SAOUHSC_01137 (Noncanonical pyrimidine nucleotidase, YjjG family), Staphylococcus aureus [Q2FZA2]

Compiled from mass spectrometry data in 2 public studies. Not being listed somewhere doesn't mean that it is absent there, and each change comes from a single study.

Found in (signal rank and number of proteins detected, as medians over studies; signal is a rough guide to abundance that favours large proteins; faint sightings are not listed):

* cultured cells: #1000 of 1500 (1 study)

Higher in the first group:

* monensin-resistant mutant 1 vs susceptible parent strain [Staphylococcus aureus USA300 JE2 strains grown in Mueller-Hinton broth]: 1.7-fold (n=2)
* monensin-resistant mutant 2 vs susceptible parent strain [Staphylococcus aureus USA300 JE2 strains grown in Mueller-Hinton broth]: 1.6-fold (n=2)
* monensin-resistant mutant 3 vs susceptible parent strain [Staphylococcus aureus USA300 JE2 strains grown in Mueller-Hinton broth]: 1.7-fold (n=2)
* monensin-resistant mutant 4 vs susceptible parent strain [Staphylococcus aureus USA300 JE2 strains grown in Mueller-Hinton broth]: 1.3-fold (n=2)

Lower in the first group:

* stp deletion vs wild type [Staphylococcus aureus cultures exposed to acidic DMEM]: 1.8-fold (n=4)